snx-17 Sorting nexin-17 homolog in Caenorhabditis elegans

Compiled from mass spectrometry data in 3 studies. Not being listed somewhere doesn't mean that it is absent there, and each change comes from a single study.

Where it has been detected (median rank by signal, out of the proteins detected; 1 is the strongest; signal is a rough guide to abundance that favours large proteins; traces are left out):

  young adult — #2800 of 4900 (1 study)

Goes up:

  day 6 vs day 0, wild type [insoluble protein aggregates from Caenorhabditis elegans]: 1.8-fold (n=3)

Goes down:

  UV-B (60 mJ/cm2, 6 h) vs mock treatment [whole L1 larvae of Caenorhabditis elegans lin-52(n771) mutants]: 1.5-fold (n=5)